# Arabidopsis thaliana At3g51580 (thale cress) hypothetical protein

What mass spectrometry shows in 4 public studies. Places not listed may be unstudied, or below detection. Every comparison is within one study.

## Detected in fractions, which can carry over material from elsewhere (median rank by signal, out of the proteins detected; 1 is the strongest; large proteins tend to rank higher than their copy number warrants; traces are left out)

cultured cells, clathrin-coated vesicles | no. 510 of 3400 (1 study)
seed, monosomes | no. 1400 of 6300 (1 study)

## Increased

nitrogen starvation vs control with nitrogen, in atg5 knockout, in Arabidopsis thaliana plants: 1.9× (n=4)

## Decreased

imbibed (48 h) vs after-ripened seeds, monosomal fraction, in seeds of Arabidopsis thaliana accession Cvi-0: 2.1× (n=3)
150 mM NaCl for 2 days vs untreated, in Col-0, in seedlings of Arabidopsis thaliana Col-0: 3.3× (n=3)